Title: Prostaglandin E synthase 2 (MJC20.26) in Arabidopsis thaliana [Q9FHX0]

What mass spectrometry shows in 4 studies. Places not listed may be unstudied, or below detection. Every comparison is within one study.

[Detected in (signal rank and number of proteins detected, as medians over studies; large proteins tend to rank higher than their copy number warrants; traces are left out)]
- mature pollen	#800 of 3700 (1 study)
- seed	#2300 of 7800 (1 study)
- seedling	#4000 of 6800 (1 study)

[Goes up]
- imbibed (48 h) vs after-ripened seeds, monosomal fraction — seeds of Arabidopsis thaliana accession Cvi-0 — 1.8x (n=3)